== Bacteroides thetaiotaomicron BT_2164 (MarR family transcriptional regulator) [Q8A5S4] ==

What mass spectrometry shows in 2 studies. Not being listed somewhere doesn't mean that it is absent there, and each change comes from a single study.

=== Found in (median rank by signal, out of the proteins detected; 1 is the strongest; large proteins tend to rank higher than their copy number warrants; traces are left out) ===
cultured cells (Bacteroides thetaiotaomicron with Agathobacter rectalis); no. 940 of 2000 (1 study)
cultured cells; no. 1200 of 2100 (2 studies, 950 to 1400)

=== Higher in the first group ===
BT1221 (G6PDH) deletion vs wild type — whole cells of Bacteroides thetaiotaomicron VPI-5482 — 1.6x (n=6)